== RPS28, 40S ribosomal protein S28, Gallus gallus ==

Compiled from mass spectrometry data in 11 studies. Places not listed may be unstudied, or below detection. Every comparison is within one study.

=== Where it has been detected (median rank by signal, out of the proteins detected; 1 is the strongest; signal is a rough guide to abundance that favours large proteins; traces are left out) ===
- chondrogenic micromass culture; no. 140 of 5900 (1 study)
- skeletal muscle; no. 66 of 1000 (1 study)
- midbrain; no. 300 of 5800 (1 study)
- brain; no. 360 of 6300 (1 study)
- DT40 cells; no. 340 of 5100 (2 studies, 200 to 490)
- liver; no. 300 of 3300 (2 studies, 170 to 430)
- breast muscle; no. 660 of 1300 (1 study)
- embryonic fibroblasts; no. 900 of 2300 (1 study)
- bursa of Fabricius (Gallus gallus with Reticuloendotheliosis virus); no. 2800 of 5600 (1 study)

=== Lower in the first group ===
- chondrogenic micromass cultures from chicken embryonic limb bud chondroprogenitor cells; day 15 vs day 1 of chondrogenic culture: 2.2-fold (n=3)
- chondrogenic micromass cultures from chicken embryonic limb bud chondroprogenitor cells; day 6 vs day 1 of chondrogenic culture: 11-fold (n=3)

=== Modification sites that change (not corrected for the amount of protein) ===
- T57 phosphorylation (A0A3Q2U825): chicken embryos (blastoderm); diapause (cold storage at 16 °C for about a week) vs fresh: 1.4-fold higher (n=3)